dnaN – Beta sliding clamp in Bordetella pertussis

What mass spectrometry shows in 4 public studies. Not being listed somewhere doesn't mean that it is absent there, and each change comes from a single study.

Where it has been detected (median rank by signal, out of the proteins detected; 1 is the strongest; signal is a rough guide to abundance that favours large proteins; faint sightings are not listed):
  cultured cells; no. 150 of 1500 (4 studies, 78 to 230)

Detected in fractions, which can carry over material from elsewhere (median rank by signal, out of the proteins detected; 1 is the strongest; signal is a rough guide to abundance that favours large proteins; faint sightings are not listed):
  cultured cells, culture medium; no. 140 of 710 (1 study)

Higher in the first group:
  iron-depleted vs iron-replete medium, wild type [Bordetella pertussis Tohama I cultured in Steiner-Scholte medium]: 1.6-fold (n=4)
  iron-depleted vs iron-replete medium, hfq mutant [Bordetella pertussis Tohama I cultured in Steiner-Scholte medium]: 2.3-fold (n=4)